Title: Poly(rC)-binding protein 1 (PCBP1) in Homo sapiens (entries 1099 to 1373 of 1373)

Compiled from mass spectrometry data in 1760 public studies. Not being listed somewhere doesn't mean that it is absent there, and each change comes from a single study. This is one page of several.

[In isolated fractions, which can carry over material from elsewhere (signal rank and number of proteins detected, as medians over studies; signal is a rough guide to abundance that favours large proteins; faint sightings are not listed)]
- L363 cells, cell surface [#420 of 3000 (1 study)]
- primary NK cells, extracellular vesicles [#320 of 1700 (1 study)]
- angular gyrus, sarkosyl-insoluble fraction [#670 of 7500 (1 study)]
- HCT116 cells, mitochondria [#410 of 2700 (1 study)]
- IMR-90 cells, lysosomes [#280 of 1300 (1 study)]
- HEK293 cells, culture medium [#400 of 2500 (1 study)]
- KOPN-8 cells, cell surface [#370 of 2100 (1 study)]
- white matter, extracellular vesicles [#470 of 3500 (1 study)]
- PANC-1 cells, cell surface [#300 of 1400 (1 study)]
- K562 cells, NP-40-soluble fraction [#590 of 5400 (1 study)]
- angular gyrus, Sarkosyl-soluble fraction [#510 of 4000 (1 study)]
- aorta, whole extract [#280 of 1200 (1 study)]
- MOLM-13 cells, mitochondria [#380 of 2100 (1 study)]
- HS-5 cells, culture medium [#360 of 1900 (1 study)]
- myoblasts, membranes [#460 of 3000 (1 study)]
- fibroblasts, culture medium [#350 of 1700 (1 study)]
- HEK293T cells, lysosomes [#440 of 2700 (1 study)]
- Huh7 cells, polysomes (Homo sapiens with Dengue virus) [#250 of 880 (1 study)]
- A549 cells, culture medium [#460 of 2900 (2 studies, 360 to 560)]
- H69AR cells, membranes [#250 of 830 (1 study)]
- REH cells, cell surface [#410 of 2300 (1 study)]
- keratinocytes, culture medium [#350 of 1600 (1 study)]
- BEAS-2B cells, cytoplasm [#540 of 3800 (1 study)]
- NLF cells, plasma membrane [#570 of 4300 (1 study)]
- BEAS-2B cells, nucleus [#520 of 3600 (1 study)]
- MHCCLM3 cells, extracellular vesicles [#340 of 1500 (1 study)]
- breast adipose tissue, extracellular vesicles [#420 of 2300 (1 study)]
- AGS cells, extracellular vesicles [#330 of 1400 (1 study)]
- fibroblasts, mitochondria [#430 of 2300 (1 study)]
- blood plasma, depleted of abundant proteins [#490 of 3000 (3 studies, 390 to 780)]
- bronchial epithelial cells, mucus [#560 of 4000 (1 study)]
- liver, RIPA-soluble fraction [#430 of 2200 (1 study)]
- HEK293T cells, extracellular vesicles [#460 of 2500 (3 studies, 380 to 610)]
- SH-SY5Y cells, plasma membrane [#620 of 4600 (1 study)]
- platelets, secretome [#400 of 1900 (1 study)]
- dental pulp stem cells, culture medium [#440 of 2300 (1 study)]
- cardiac progenitor cells, extracellular vesicles [#300 of 1100 (1 study)]
- BEL-1 cells, cell surface [#440 of 2300 (1 study)]
- cancer-associated myofibroblasts, culture medium [#290 of 1000 (1 study)]
- brain microvascular endothelial cells, culture medium [#380 of 1700 (1 study)]
- brain, sarkosyl-insoluble fraction [#460 of 2500 (1 study)]
- HAP1 cells, mitochondria [#480 of 2700 (1 study)]
- urine, extracellular vesicles [#440 of 2200 (4 studies, 390 to 750)]
- plasma cells, cell surface [#560 of 3500 (1 study)]
- adipocytes, culture medium [#370 of 1600 (1 study)]
- HEK293 cells, mitochondria [#550 of 3400 (5 studies, 300 to 1500)]
- BV-173 cells, cell surface [#470 of 2500 (1 study)]
- DOK cells, migrasomes [#460 of 2300 (1 study)]
- ARH-77 cells, cell surface [#480 of 2500 (1 study)]
- RPMI 8226 cells, cell surface [#520 of 2900 (2 studies, 360 to 680)]
- coronary artery endothelial cells, nucleus [#330 of 1200 (1 study)]
- MCF7 cells, membrane and organelle fraction [#420 of 1800 (1 study)]
- pancreatic cancer cells, culture medium [#360 of 1300 (1 study)]
- SEM cells, cell surface [#480 of 2400 (1 study)]
- adipocytes, mitochondria [#440 of 2000 (1 study)]
- brain microvascular endothelial cells, extracellular vesicles [#390 of 1500 (3 studies, 350 to 410)]
- pancreatic cancer stem cells, culture medium [#370 of 1400 (1 study)]
- 3D bone model, culture medium [#470 of 2300 (1 study)]
- MHCC97L cells, extracellular vesicles [#380 of 1500 (1 study)]
- glioblastoma cells, culture medium [#490 of 2300 (2 studies, 480 to 490)]
- spinal cord, synaptoneurosomes [#760 of 5500 (1 study)]
- RL95-2 cells, extracellular vesicles [#390 of 1400 (1 study)]
- ARPE-19 cells, extracellular vesicles [#430 of 1700 (1 study)]
- cerebral cortex, sarkosyl-insoluble fraction [#450 of 1800 (1 study)]
- nasal epithelial cells, mucus [#660 of 4000 (1 study)]
- SUP-B15 cells, cell surface [#510 of 2300 (1 study)]
- K562 cells, mitochondria insoluble fraction [#550 of 2700 (1 study)]
- SK-N-BE(2)-C cells, plasma membrane [#750 of 4900 (1 study)]
- TOM-1 cells, cell surface [#520 of 2300 (1 study)]
- liver, low-speed pellet [#650 of 3600 (1 study)]
- frontal cortex, aggregate-depleted supernatant [#420 of 1500 (1 study)]
- trophectoderm stem cells, nanovesicles [#500 of 2100 (1 study)]
- lung, insoluble fraction [#410 of 1400 (1 study)]
- brain white matter, myelin [#750 of 4600 (1 study)]
- IMR-5 cells, plasma membrane [#760 of 4500 (1 study)]
- Caco-2 cells, membranes [#580 of 2600 (1 study)]
- MDA-MB-231 cells, culture medium [#620 of 2800 (2 studies, 530 to 710)]
- NB-EBC1 cells, plasma membrane [#830 of 5000 (1 study)]
- retina, RIPA buffer extract [#790 of 4600 (1 study)]
- Expi293F cells, extracellular vesicles [#640 of 2900 (1 study)]
- WI-26 fibroblasts, culture medium [#530 of 2000 (1 study)]
- amniotic fluid, extracellular vesicles [#700 of 3400 (2 studies, 560 to 850)]
- hippocampus, RIPA buffer extract [#800 of 4200 (1 study)]
- fibroblasts, nucleus [#1000 of 6600 (1 study)]
- RKO cells, culture medium [#580 of 2200 (1 study)]
- fibroblasts, nucleus (Homo sapiens with Murine respirovirus) [#1000 of 6600 (1 study)]
- ASC52telo cells, extracellular vesicles [#770 of 3700 (1 study)]
- Jurkat cells, nucleus [#560 of 1900 (1 study)]
- AC16 cells, extracellular vesicles [#580 of 2000 (1 study)]
- stem cells from human exfoliated deciduous teeth, culture medium [#590 of 2100 (1 study)]
- pancreatic cancer cell lines, culture medium [#700 of 2900 (2 studies, 510 to 890)]
- PC-3 cells, extracellular vesicles [#620 of 2300 (2 studies, 290 to 960)]
- P493-6 cells, membranes [#680 of 2700 (1 study)]
- liver, microsomes [#820 of 3800 (1 study)]
- ascites, extracellular vesicles [#650 of 2400 (2 studies, 510 to 790)]
- retinal pigment epithelium, mitochondria-enriched fraction [#880 of 4100 (1 study)]
- umbilical vein endothelial cells, mitochondria [#740 of 2900 (1 study)]
- metastatic melanoma tissue, extracellular vesicles [#1100 of 6000 (1 study)]
- fibroblasts, organelles (Homo sapiens with Murine respirovirus) [#1100 of 6700 (1 study)]
- retina, lysis buffer extract [#920 of 4400 (1 study)]
- HEK293T cells, mitochondria [#730 of 2800 (1 study)]
- SK-BR-3 cells, membranes [#700 of 2500 (1 study)]
- SK-N-AS cells, plasma membrane [#970 of 4400 (1 study)]
- Huh7 cells, cytoplasm [#1100 of 5700 (1 study)]
- fibroblasts, organelles [#1200 of 6700 (1 study)]
- lung cancer cell lines, culture medium [#990 of 4100 (1 study)]
- SW480 cells, culture medium [#1100 of 5100 (1 study)]
- Kelly cells, plasma membrane [#980 of 3400 (1 study)]
- K562 cells, lysosomal insoluble fraction [#1000 of 3600 (1 study)]
- LNCaP cells, extracellular vesicles [#1000 of 3800 (1 study)]
- cancer-associated fibroblasts, culture medium [#1100 of 4100 (1 study)]
- HBEC34-KT cells, culture medium [#1300 of 5000 (1 study)]
- colorectal cancer cell lines, culture medium [#1200 of 4100 (1 study)]

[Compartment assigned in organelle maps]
- dense cytosol [MRC-5 cells, fibroblasts]
- cytosol [HFFF2 cells, SGBS adipocytes, SGBS preadipocytes, THP-1 cells, iPSC-CMs]
- cytoplasm [MRC-5 cells, fibroblasts]

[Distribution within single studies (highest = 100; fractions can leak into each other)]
- haematopoietic and lymphoid cancer cell lines 100, soft tissue cancer cell lines 64, bone cancer cell lines 61, skin cancer cell lines 58, down to biliary tract cancer cell lines 32
- HCC1599 cells 100, MDA-MB-453 cells 76, HCC2157 cells 69, MDA-MB-468 cells 67, down to BT-549 cells 57
- induced pluripotent stem cells 100, neural progenitor cells 65, cortical neurons 49
- RS4;11 cells cell surface 100, EBV B lymphoblastoid cells cell surface 66, REH cells cell surface 59, KOPN-8 cells cell surface 59, down to TOM-1 cells cell surface 36
- OCI-AML2 cells 100, OCI-AML5 cells 84, SIG-M5 cells 80, U-937 cells 78, down to THP-1 cells 45
- cerebral cortex 100, lateral ganglionic eminence 91, dorsal subventricular zone 89, medial ganglionic eminence 87, down to spinal cord 44
- fractions of trophectoderm stem cells: whole 100, extracellular vesicles 66, nanovesicles 28
- vertebra 100, skull 57, pelvis 39
- U2OS cells 100, RPE1 cells 74, HCT116 cells 72, HEK293T cells 58
- SK-MEL-147 cells 100, NCI-H2030 cells 94, MCF7 cells 90, LPS141 cells 88, down to K562 cells 48
- SW1990 cells 100, MIA PaCa-2 cells 42, AsPC-1 cells 39, Panc 10.05 cells 17, down to PANC-1 cells 10
- PANC-1 cells 100, PANC-1 and stellate cell co-culture 73, pancreatic stellate cells 3
- PANC-1 cells 100, PANC-1 and stellate cell co-culture 88, pancreatic stellate cells 41
- reticulocytes 100, bone marrow reticulocytes 59, red blood cells 13
- fractions of HEK293T cells: whole 100, microsomes 81, REEP5-positive ER membrane vesicles 45
- fractions of aorta: whole extract 100, anion exchange early peak 61, anion exchange late peak 44
- fractions of aorta: whole extract 100, heparin cation exchange peak 83, anion exchange late peak 13
- fractions of MDA-MB-231 cells: small extracellular vesicles 100, blebbisomes 86, motile vesicles 67, large extracellular vesicles 45

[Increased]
- SARS-CoV-2 infection (24 h) vs mock — human Calu-3 cells — 1.5× (n=3)
- subarachnoid hemorrhage vs control — cerebrospinal fluid from human patients — 1.7× (n=4)
- V8 protease (24 h) vs vehicle control — culture medium of human HaCaT keratinocytes — 1.7× (n=5)
- CSC-enriched spheroids in serum-free 3D culture vs adherent parental cells in serum-containing medium — human HCT116 colorectal cancer cells — 1.9× (n=3)
- Httex1 72Q vs Httex1 16Q — urea-soluble insoluble fraction of human HEK293 cells transfected with huntingtin exon 1 constructs — 14× (n=3)
- Httex1 72Q-GFP vs GFP alone — urea-soluble insoluble fraction of human HEK293 cells transfected with huntingtin exon 1 constructs — 8.5× (n=3)
- GTPBP8 knockout vs wild type — mitochondria isolated from human HEK293 cells — 1.9× (n=3)
- poliovirus (4 h) vs mock — polysomes isolated from human Huh7 cells — 1.5× (n=3)
- CL1-5 cell line vs CL1-0 cell line — membrane proteins from human lung adenocarcinoma cell lines — 1.5× (n=3)
- prostate cancer (all five grades pooled) vs benign prostatic hyperplasia — prostate tissue from men after radical prostatectomy — 1.8× (n=5)
- STAU1 knockdown vs control — human RD embryonal rhabdomyosarcoma cells — 1.6× (n=3)
- formic acid vs water resuspension of the pellet — proteinase K-resistant amyloid-enriched pellet from human RT4 bladder cancer cells — 4.7× (n=3)
- IFN-γ (24 h) vs untreated control at 24 h — human U-2 OS osteosarcoma cells — 1.6× (n=3)
- CKD stage 5 vs healthy controls — urine of adult people — 6.4× (n=6)
- CKD stage 5 vs CKD stage 1 — urine of adult people — 6.4× (n=9)

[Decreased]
- 6 Gy irradiation (48 h) vs untreated, in PBRM1 knockout cells — human 1BR3-hTERT immortalized fibroblasts — 1.3× (n=2)
- ITM2B knockdown vs control — migrasomes purified from human 786-O renal carcinoma cells — 2× (n=3)
- adipogenic differentiation (14 days) vs undifferentiated — human bone marrow-derived mesenchymal stromal cells expanded in culture — 2× (n=5)
- bone marrow (immature) reticulocytes vs circulating reticulocytes — human bone marrow reticulocytes vs human circulating reticulocytes isolated from peripheral blood — 1.6× (n=4)
- cortical organoids (IDMA medium) vs undifferentiated iPSCs — 10-week cortical organoids differentiated from human induced pluripotent stem cells vs human induced pluripotent stem cells (UCLiOO017-A-1 line) — 1.5× (n=3)
- cortical organoids (BrainPhys medium) vs undifferentiated iPSCs — 10-week cortical organoids differentiated from human induced pluripotent stem cells vs human induced pluripotent stem cells (UCLiOO017-A-1 line) — 1.8× (n=3)
- 60 days of differentiation vs undifferentiated stem cells — human neocortex-derived neuroepithelial stem cell cultures — 1.7× (n=3)
- 90 days of differentiation vs undifferentiated stem cells — human neocortex-derived neuroepithelial stem cell cultures — 2.5× (n=3)
- 120 days of differentiation vs undifferentiated stem cells — human neocortex-derived neuroepithelial stem cell cultures — 1.6× (n=2)
- day 12 of hepatogenic differentiation vs day 0 undifferentiated — human induced pluripotent stem cells undergoing hepatogenic differentiation — 1.8× (n=4)
- day 12 of HC3X differentiation vs day 0 undifferentiated — human induced pluripotent stem cells undergoing hepatogenic differentiation — 1.9× (n=4)
- day 20 of HC3X differentiation vs day 0 undifferentiated — human induced pluripotent stem cells undergoing hepatogenic differentiation — 2.5× (n=4)
- ionizing radiation-induced senescence vs proliferating cells — human hTERT RPE-1 retinal pigment epithelial cells — 1.7× (n=4)
- Inflachromene (5 days) vs untreated — proliferative early-passage human IMR90 lung fibroblasts — 1.5× (n=3)
- Ngn2-induced neurons (18 days) vs hiPSCs — human hiPSC-derived Ngn2-induced neurons vs human hiPSCs — 2.2× (n=2)
- day 6 vs day 0 of neuronal differentiation — H9 human embryonic stem cells differentiating into induced neurons by NGN2 induction — 1.4× (n=2)
- 9 days of differentiation vs undifferentiated iPSCs — human iPSC-derived NGN2-induced glial-free excitatory neurons (igNeurons) differentiated from iPSCs — 2.1× (n=3)
- day 40 neurons vs undifferentiated iPSCs — human iPSC-derived NGN2-induced glial-free excitatory neurons (igNeurons) differentiated from iPSCs — 2.5× (n=3)
- day 7 of neuronal induction vs undifferentiated iPSCs — human iPSC-derived cells carrying doxycycline-inducible NGN2, cultured feeder-free — 1.7× (n=3)
- day 14 of neuronal induction vs undifferentiated iPSCs — human iPSC-derived cells carrying doxycycline-inducible NGN2, cultured feeder-free — 2× (n=3)
- day 60 vs day 5 of maturation, cTnC D65A mutant — human iPSC-derived cardiomyocytes — 2.9× (n=3)
- day 7 of differentiation vs day 0 iPSCs — human Ff-I01 iPSCs differentiated into hepatocyte-like cells in 2D culture — 1.6× (n=3)
- day 9 of differentiation vs day 0 iPSCs — human Ff-I01 iPSCs differentiated into hepatocyte-like cells in 2D culture — 1.9× (n=3)
- day 11 of differentiation vs day 0 iPSCs — human Ff-I01 iPSCs differentiated into hepatocyte-like cells in 2D culture — 2.2× (n=3)
- day 13 of differentiation vs day 0 iPSCs — human Ff-I01 iPSCs differentiated into hepatocyte-like cells in 2D culture — 2.7× (n=3); this study has 2 more such comparisons
- imatinib-resistant ImR vs parental K562, both drug-free — human K562 chronic myeloid leukemia cells and their imatinib-resistant derivative ImR — 1.3× (n=4)
- hepatocellular carcinoma vs intrahepatic cholangiocarcinoma on normal liver — fresh-frozen tumour tissue from patients with liver or bile duct cancers — 1.6× (n=6)
- severe alcohol-related hepatitis vs alcohol-related cirrhosis — RIPA-soluble protein fraction of human liver tissue — 1.8× (n=12)
- palbociclib (7 days) vs DMSO, in serum-containing medium — human MDA-MB-231 breast cancer cells — 1.6× (n=2)
- palbociclib (7 days) vs DMSO, serum-free medium for the last 24 h — human MDA-MB-231 breast cancer cells — 1.4× (n=3)
- doxycycline-induced EWSR1-FLI1 knockdown vs untreated — human MHH-ES-1 Ewing sarcoma cells with doxycycline-inducible EWSR1-FLI1 shRNA — 1.5× (n=3)
- interferon gamma (M1 polarisation) vs M-CSF-only control — surface proteins of human monocyte-derived macrophages differentiated in culture from CD14+ blood monocytes — 1.7× (n=2)
- interleukin-4 (M2a polarisation) vs M-CSF-only control — surface proteins of human monocyte-derived macrophages differentiated in culture from CD14+ blood monocytes — 1.7× (n=2)
- 500 nM brequinar (7 days) vs DMSO — human PaTu-8902 pancreatic cancer cells — 1.5× (n=3)
- 5 uM brequinar (7 days) vs DMSO — human PaTu-8902 pancreatic cancer cells — 1.3× (n=3)
- cisplatin-induced drug-resistant cells vs parental — single human PC3 prostate cancer cells — 1.5× (n=72)
- doxycycline-induced EWSR1-FLI1 knockdown vs untreated — human RD-ES Ewing sarcoma cells with doxycycline-inducible EWSR1-FLI1 shRNA — 1.6× (n=3)
- erythrocytes vs circulating reticulocytes — human erythrocytes isolated from peripheral blood vs human circulating reticulocytes isolated from peripheral blood — 7.8× (n=4)
- day 8 vs day 0 of neuronal induction, 2D culture — human ReNcell neural stem cells differentiated into neurons — 1.5× (n=2)
- day 18 vs day 0 of neuronal induction, 2D culture — human ReNcell neural stem cells differentiated into neurons — 1.7× (n=2)
- day 18 vs day 0 of neuronal induction, 3D culture — human ReNcell neural stem cells differentiated into neurons — 1.4× (n=2)
- 10 µM TBBPA vs DMSO (8 days) — in vitro differentiated human SGBS adipocytes — 1.7× (n=4)
- retinoic acid in 10% FBS for 6 days vs undifferentiated — human SH-SY5Y neuroblastoma cells — 1.5× (n=3)
- retinoic acid in 3% FBS for 6 days vs undifferentiated — human SH-SY5Y neuroblastoma cells — 2× (n=3)
- differentiation for 10 days vs undifferentiated, wild type — human SH-SY5Y neuroblastoma cells — 1.6× (n=3)
- oxaliplatin vs untreated, both with scramble siRNA — human SW620 colorectal cancer cells — 2.2× (n=3)
- lytic reactivation vs latent, both UV-crosslinked — XRNAX interphase extracts from KSHV-infected human TREx-BCBL1-RTA cells — 1.6× (n=2)
- temozolomide for 6 days vs untreated — human U251 glioblastoma cells under continuous temozolomide treatment — 2.7× (n=5)
- temozolomide for 10 days vs untreated — human U251 glioblastoma cells under continuous temozolomide treatment — 2.8× (n=5)

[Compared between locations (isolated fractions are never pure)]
- anion exchange late peak vs protein extract — guanidine-HCl extracts of thoracic aortic aneurysm tissue from patients — 2.3× lower (n=3)
- EV-rich SEC fraction vs bulk protein SEC fraction — Homo sapiens ascites — 13× higher (n=12)
- density fraction 8 vs fraction 1 — extracellular vesicles isolated by density gradient from postmortem brain tissue of individuals with Alzheimer's disease — 2.4× higher (n=5)
- P2 subpopulation vs unfractionated bulk sEVs — Homo sapiens cardiac progenitor cells extracellular vesicles — 1.5× lower (n=4)
- nucleus vs cytosol, resting cells — Homo sapiens CD4+ T cells — 2.2× lower (n=3)
- membrane/organelle fraction vs cytosol, resting cells — Homo sapiens CD4+ T cells — 2.8× lower (n=3)
- isolated cerebral vessels vs bulk cortical tissue — cortical brain tissue of healthy adult humans — 3× lower (n=4)
- nucleus vs cytoplasm in mock-infected cells — Homo sapiens cultured cells — 2× higher (n=4)
- supermeres vs extracellular vesicle pellet, 3D culture — conditioned medium of human DiFi colorectal cancer cells — 2.6× lower (n=3)
- fibroblasts vs embryonic stem cells — Homo sapiens — 1.5× lower (n=3)
- nuclear fraction vs cytoplasmic fraction — Homo sapiens HEK293F cells — 2.4× higher (n=4)
- Huh-7 Lunet hepatoma cells vs HEK293 cells — Homo sapiens — 1.6× higher (n=4)
- hiPS cells vs HEK293 cells, both carrying inducible KRAB-dCas9 — Homo sapiens — 1.7× higher (n=3)
- MDA-MB-453 exosomes vs MCF7 exosomes — Homo sapiens extracellular vesicles — 1.6× higher (n=4)
- PC3 vs 22RV1 cells, both vehicle controls in full medium — Homo sapiens — 2.6× lower (n=2)
- skull vs vertebra — Homo sapiens — 1.8× lower (n=15)
- spinal cord vs cerebral cortex — formalin-fixed paraffin-embedded mid-gestation human fetal brain tissue (14-16 gestational weeks) — 2.3× lower (n=6)
- small extracellular vesicles vs cell lysate — human SW480 colorectal cancer cells — 3.5× lower (n=3)
- large extracellular vesicles vs cell lysate — human SW480 colorectal cancer cells — 3.4× lower (n=3)
- small membrane-bound remnants vs cell lysate — human SW480 colorectal cancer cells — 1.6× lower (n=3)
- small extracellular vesicles vs cell lysate — human SW620 colorectal cancer cells — 3.7× lower (n=3)
- large extracellular vesicles vs cell lysate — human SW620 colorectal cancer cells — 2.7× lower (n=3)
- small membrane-bound remnants vs cell lysate — human SW620 colorectal cancer cells — 2.9× lower (n=3)
- extruded nanovesicles vs whole cell lysate — Homo sapiens trophectoderm stem cells — 4.3× lower (n=5)

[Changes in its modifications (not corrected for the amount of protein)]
- K314 ubiquitination (GlyGly-Lys) (Q15365): SARS-CoV-2 infection (24 h) vs mock — human A549-ACE2 cells — 1.9× higher (n=4)
- K314 ubiquitination (diGly remnant on lysine) (Q15365): CCNF knockout vs wild type — human SH-SY5Y cells — 1.5× lower (n=4)
- K37 acetylation (Q15365): MS-275 (3 µM, 24 h) vs untreated — human HAP1 cells — 1.5× lower (n=3)
- S111 phosphorylation (Q15365): USP7 inhibitor (4 h) vs untreated — human retinal pigment epithelial cells — 2.6× higher (n=2)
- S173 phosphorylation (Q15365): MitoQ vs untreated — human BE(2)-C MYCN-amplified neuroblastoma cells — 2.4× lower (n=3)
- S173 phosphorylation (Q15365): 10% serum (10 min) vs untreated — human BT-474 cells — 2.1× lower (n=4)
- S173 phosphorylation (Q15365): 10% serum (10 min) vs untreated — human cardiac myocytes (HCM) in culture — 2.2× lower (n=4)
- S173 phosphorylation (Q15365): 10% serum (10 min) vs untreated — human DLD-1 cells — 1.8× lower (n=4)
- S173 phosphorylation (Q15365): 10% serum (10 min) vs untreated — human HaCaT cells — 1.5× lower (n=4)
- S173 phosphorylation (Q15365): activation for 6 h vs unstimulated — human Jurkat T cells — 3.4× higher (n=3)
- S173 phosphorylation (Q15365): activation for 18 h vs unstimulated — human Jurkat T cells — 2.3× higher (n=3)
- S173 phosphorylation (Q15365): overnight delay vs direct processing, both snap-frozen — mononuclear cells from acute myeloid leukemia patient blood, snap-frozen — 5.1× lower (n=2)
- S173 phosphorylation (Q15365): FGF4 (1 h) vs untreated — human MCF-7 breast cancer cells — 2.9× lower (n=3)
- S173 phosphorylation (Q15365): 500 nM HSND80 (24 h) vs DMSO — human MDA-MB-231 breast cancer cells — 2.1× lower (n=4)
- S173 phosphorylation (Q15365): 10% serum (10 min) vs untreated — human ML-1 cells — 1.5× lower (n=4)
- S173 phosphorylation (Q15365): cisplatin for 24 h vs untreated, V5 control cells — human OVCAR5 ovarian cancer cells — 5.9× lower (n=4)
- S173 phosphorylation (Q15365): cisplatin for 24 h vs untreated, V5-CT45 cells — human OVCAR5 ovarian cancer cells — 4× lower (n=4)
- S173 phosphorylation (Q15365): DYRK1B-SFB overexpression (doxycycline, 36 h) vs DYRK1B control line — human RPE1 epithelial cells — 1.7× lower (n=2)
- S173 phosphorylation (Q15365): DYRK1A(WT)-SFB overexpression vs parental — human RPE-1 retinal pigment epithelial cells — 1.8× lower (n=4)
- S173 phosphorylation (Q15365): kinase-dead DYRK1A(K188R)-SFB vs wild-type DYRK1A-SFB overexpression — human RPE-1 retinal pigment epithelial cells — 1.9× higher (n=4)
- S173 phosphorylation (Q15365): differentiated adipocytes (solvent) vs preadipocytes — differentiated human SGBS adipocytes at day 12 vs human SGBS preadipocytes — 2.3× lower (n=4)
- S190 phosphorylation (Q15365): monkeypox virus infection (24 h) vs mock — human foreskin fibroblast HFF-1 cells — 1.7× higher (n=5)
- S190 phosphorylation (Q15365): cardiac progenitor cell EVs (30 min) vs PBS — human HMEC-1 microvascular endothelial cells — 3.4× lower (n=3)
- S190 phosphorylation (Q15365): overnight delay vs direct processing, both snap-frozen — mononuclear cells from acute myeloid leukemia patient blood, snap-frozen — 3.8× higher (n=2)
- S190 phosphorylation (Q15365): cisplatin for 24 h vs untreated, V5-CT45 cells — human OVCAR5 ovarian cancer cells — 1.7× lower (n=4)
- S231 phosphorylation (Q15365): 10% serum (10 min) vs untreated — human DLD-1 cells — 1.5× higher (n=4)
- S231 phosphorylation (Q15365): cardiac progenitor cell EVs (30 min) vs PBS — human HMEC-1 microvascular endothelial cells — 6.4× higher (n=3)
- S231 phosphorylation (Q15365): MRTX1257 (72 h) vs DMSO — human SW837 colorectal cancer cells — 1.6× lower (n=4)
- S246 phosphorylation (Q15365): 10% serum (10 min) vs untreated — human BT-474 cells — 3.1× lower (n=4)
- S246 phosphorylation (Q15365): 10% serum (10 min) vs untreated — human cardiac myocytes (HCM) in culture — 1.8× higher (n=4)
- S246 phosphorylation (Q15365): 10% serum (10 min) vs untreated — human HaCaT cells — 2× higher (n=4)
- S246 phosphorylation (Q15365): 10% serum (10 min) vs untreated — human ML-1 cells — 5.2× higher (n=4)
- S246 phosphorylation (Q15365): USP7 inhibitor (4 h) vs untreated — human retinal pigment epithelial cells — 2× higher (n=2)
- S246 phosphorylation (Q15365): okadaic acid vs untreated — human retinal pigment epithelial cells — 2.7× higher (n=3)
- S262 phosphorylation (Q15365): HBSS starvation (1 h) vs fed DMEM — human A549 cells — 2.6× lower (n=6)
- S264 phosphorylation (Q15365): HBSS starvation (1 h) vs fed DMEM — human A549 cells — 2.3× lower (n=6)
- S264 phosphorylation (Q15365): rapamycin (1 h) vs untreated in DMEM — human A549 cells — 2.4× lower (n=6)
- S264 phosphorylation (Q15365): 30 min anti-IgM stimulation vs unstimulated, both with DMSO solvent — human BL-2 Burkitt lymphoma cells — 1.5× lower (n=2)
- S264 phosphorylation (Q15365): rapamycin vs DMSO, both with anti-IgM — human BL-2 Burkitt lymphoma cells — 1.7× lower (n=2)
- S264 phosphorylation (Q15365): CRP-XL (10 µg/ml, 5 min) vs resting — washed blood platelets from healthy adult volunteers — 1.8× higher (n=5)
- S264 phosphorylation (Q15365): 10% serum (10 min) vs untreated — human cardiac myocytes (HCM) in culture — 1.6× higher (n=4)
- S264 phosphorylation (Q15365): 2 µM rosiglitazone vs solvent control — differentiated human SGBS adipocytes at day 12 — 1.6× lower (n=4)
- S264 phosphorylation (Q15365): differentiated adipocytes (solvent) vs preadipocytes — differentiated human SGBS adipocytes at day 12 vs human SGBS preadipocytes — 3× higher (n=4)
- S264 phosphorylation (Q15365): SCF (8 min) vs untreated — human skin-derived mast cells cultured from skin — 4.5× higher (n=3)
- S323 phosphorylation (Q15365): 10% serum (10 min) vs untreated — human DLD-1 cells — 8.4× lower (n=4)
- T229 phosphorylation (Q15365): MRTX1257 (24 h) vs DMSO — human NCI-H358 lung cancer cells — 1.4× lower (n=4)
- T229 phosphorylation (Q15365): MRTX1257 (72 h) vs DMSO — human SW837 colorectal cancer cells — 1.5× lower (n=4)
- T255 phosphorylation (Q15365): 10% serum (10 min) vs untreated — human ML-1 cells — 28× lower (n=4)
- T255 phosphorylation (Q15365): okadaic acid vs untreated — human retinal pigment epithelial cells — 3.1× higher (n=3)
- T255 phosphorylation (Q15365): 4 days vs 0 min of differentiation — human pluripotent stem cells differentiating into cerebral organoids — 1.3× lower (n=4)
- T255 phosphorylation (Q15365): 8 days vs 0 min of differentiation — human pluripotent stem cells differentiating into cerebral organoids — 1.4× lower (n=4)
- Y183 phosphorylation (Q15365): 4 days vs 0 min of differentiation — human pluripotent stem cells differentiating into cerebral organoids — 1.6× lower (n=4)
- Y183 phosphorylation (Q15365): 8 days vs 0 min of differentiation — human pluripotent stem cells differentiating into cerebral organoids — 1.4× lower (n=4)